**Ndufa5 – NADH dehydrogenase [ubiquinone] 1 alpha subcomplex subunit 5, Rattus norvegicus**

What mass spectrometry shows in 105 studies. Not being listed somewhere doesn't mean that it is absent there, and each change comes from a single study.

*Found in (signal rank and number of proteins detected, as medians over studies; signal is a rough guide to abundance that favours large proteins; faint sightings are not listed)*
kidney tubules; rank 160 of 5900 (1 study)
heart left ventricle; rank 160 of 3300 (5 studies, 110 to 940)
left ventricle; rank 210 of 5400 (1 study)
glomerulus; rank 280 of 6200 (1 study)
right ventricle; rank 250 of 3200 (2 studies, 180 to 320)
right atrium; rank 380 of 5700 (1 study)
heart; rank 240 of 2100 (14 studies, middle half 170 to 340)
spinal dorsal horn; rank 220 of 1700 (1 study)
left atrium; rank 410 of 5600 (1 study)
muscle; rank 220 of 1400 (1 study)
plantaris muscle; rank 200 of 1100 (1 study)
heart ventricle; rank 280 of 2100 (1 study)
cerebral cortex; rank 490 of 3900 (1 study)
medial prefrontal cortex; rank 550 of 4500 (1 study)
neocortex; rank 550 of 3300 (1 study)
atrial cardiomyocytes; rank 660 of 4400 (1 study)
nucleus accumbens; rank 810 of 5900 (2 studies, 250 to 1400)
cardiomyocytes; rank 630 of 3500 (4 studies, 360 to 1900)
brain; rank 630 of 3200 (9 studies, middle half 600 to 940)
kidney; rank 720 of 4000 (6 studies, 440 to 830)
frontal cortex; rank 870 of 5800 (2 studies, 620 to 1100)
gastrocnemius muscle; rank 230 of 400 (1 study)
spinal cord; rank 860 of 5500 (4 studies, 780 to 1000)
tibialis anterior muscle; rank 290 of 640 (1 study)
INS-1E cells; rank 1200 of 10000 (1 study)
skeletal muscle; rank 620 of 2600 (2 studies, 410 to 840)
primary hepatocytes; rank 610 of 2200 (1 study)
hippocampus; rank 900 of 4400 (9 studies, middle half 460 to 1300)
Sertoli cells; rank 980 of 4400 (1 study)
liver microtissues; rank 450 of 880 (1 study)
spermatocytes; rank 1100 of 4300 (1 study)
bone marrow mesenchymal stromal cells; rank 1500 of 7300 (1 study)
liver; rank 1000 of 3300 (12 studies, middle half 930 to 1300)
INS-1 cells; rank 1300 of 4600 (1 study)
INS-1 832/13 cells; rank 1100 of 3200 (1 study)
PC12 cells; rank 1300 of 3600 (1 study)
neurointermediate lobe of pituitary; rank 1900 of 7400 (2 studies, 1800 to 2000)
cochlea; rank 1000 of 2000 (1 study)
lateral septum; rank 1400 of 3800 (1 study)
medial amygdala; rank 1600 of 4500 (1 study)
cortical neurons; rank 1400 of 3300 (2 studies, 1100 to 1700)
spermatids; rank 1600 of 4200 (1 study)
colon; rank 1100 of 1800 (1 study)
cardiomyocyte-neuron co-culture; rank 1200 of 2500 (1 study)
testis; rank 1400 of 3000 (4 studies, 970 to 2200)
visual cortex; rank 1200 of 1900 (1 study)
biotube graft; rank 1100 of 1600 (1 study)
cardiac fibroblasts; rank 1500 of 2800 (1 study)
ovary; rank 1400 of 2400 (1 study)
primitive heart tube; rank 2400 of 7100 (1 study)
RCS cells; rank 1700 of 3400 (1 study)
trigeminal ganglion; rank 2300 of 4800 (1 study)
NR8383 cells; rank 2700 of 6000 (1 study)
astrocytes; rank 2100 of 3700 (1 study)
lung; rank 3100 of 7600 (2 studies, 3100 to 3200)
thymus; rank 2400 of 3800 (1 study)
oligodendrocyte precursor cells; rank 2400 of 3400 (1 study)
cerebellum molecular layer; rank 3200 of 5100 (1 study)
heart primordium; rank 3900 of 7200 (1 study)
cerebellar white matter; rank 3300 of 4900 (1 study)
cultured neuronal cells; rank 4100 of 6300 (1 study)

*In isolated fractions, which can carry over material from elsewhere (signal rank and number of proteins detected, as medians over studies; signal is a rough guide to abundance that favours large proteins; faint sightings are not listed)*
kidney, mitochondria; rank 82 of 810 (1 study)
right ventricle, mitochondria; rank 240 of 2500 (1 study)
INS-1E cells, nucleus; rank 500 of 9300 (1 study)
hippocampus, synaptoneurosomes; rank 420 of 3800 (1 study)
L6 myoblasts, membranes; rank 630 of 6200 (1 study)
frontal cortex, synaptosomes; rank 700 of 6700 (1 study)
hippocampus, synaptosomes; rank 460 of 2100 (1 study)
INS-1E cells, membranes; rank 960 of 9300 (1 study)
prefrontal cortex, synaptosomes; rank 420 of 1800 (1 study)
liver, microsomes; rank 810 of 5400 (1 study)
striatum, membranes; rank 630 of 2400 (1 study)

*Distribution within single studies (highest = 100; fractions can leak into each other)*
heart 100, skeletal muscle 40, brain 30, kidney 24, down to spleen 2
kidney 100, skeletal muscle 72, testis 22, lung 12
tumor cell spheroids 100, microvascular fragment spheroids 62, angiotumoroids 39
fractions of INS-1E cells: nucleus 100, membranes 27, whole 24, cytoplasm 1

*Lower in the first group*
angiotumoroids of primary rat breast tumor cells co-cultured with adipose-derived microvascular fragments in low-attachment culture vs spheroids of primary rat breast tumor cells grown in low-attachment culture; angiotumoroid (tumor cells plus microvascular fragments) vs tumor cell spheroid: 2.4-fold (n=4)
angiotumoroids of primary rat breast tumor cells co-cultured with adipose-derived microvascular fragments in low-attachment culture vs spheroids of rat adipose-derived microvascular fragments grown in low-attachment culture; angiotumoroid (tumor cells plus microvascular fragments) vs microvascular fragment spheroid: 1.6-fold (n=4)
liver of male Sprague-Dawley rats; pork protein diet vs casein diet: 2.1-fold (n=10)
neonatal rat ventricular myocytes in culture; Tbx18 transduction vs GFP transduction: 1.3-fold (n=5)

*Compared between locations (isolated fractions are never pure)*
Rattus norvegicus; brain vs liver: 1.9-fold higher (n=3)
Rattus norvegicus; cardiac fibroblasts vs cardiomyocytes: 3.8-fold lower (n=3)
Rattus norvegicus INS-1E cells; cytoplasm vs total lysate: 30-fold lower (n=3)
Rattus norvegicus INS-1E cells; nucleus vs total lysate: 4-fold higher (n=3)
Rattus norvegicus; kidney vs lung: 12-fold higher (n=8, technical repeats)
Rattus norvegicus; kidney vs liver: 1.8-fold higher (n=3)
heart tissue of rats; left atrium vs left ventricle: 2.9-fold lower (n=3)
Rattus norvegicus; liver vs brain: 3.9-fold lower (n=8, technical repeats)
Rattus norvegicus; lung vs kidney: 8.6-fold lower (n=4)
Rattus norvegicus; skeletal muscle vs liver, both fresh frozen: 5.8-fold higher (n=4)
Rattus norvegicus; skeletal muscle vs heart: 2.1-fold lower (n=8, technical repeats)
Rattus norvegicus; testis vs kidney: 4.5-fold lower (n=4)